**dcn1 (Defective in cullin neddylation protein 1) in Schizosaccharomyces pombe**

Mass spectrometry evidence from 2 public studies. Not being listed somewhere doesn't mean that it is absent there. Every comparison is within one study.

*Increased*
- thiamine (3 h, slp1 repression) vs no thiamine (3 h) [fission yeast p41-nmt1:slp1 cells grown in EMM]: 2x (n=4)

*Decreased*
- phosphate-free medium for 8 h vs before starvation [Schizosaccharomyces pombe whole-cell lysates]: 1.4x
- phosphate-free medium for 12 h vs before starvation [Schizosaccharomyces pombe whole-cell lysates]: 1.5x
- phosphate-free medium for 24 h vs before starvation [Schizosaccharomyces pombe whole-cell lysates]: 1.6x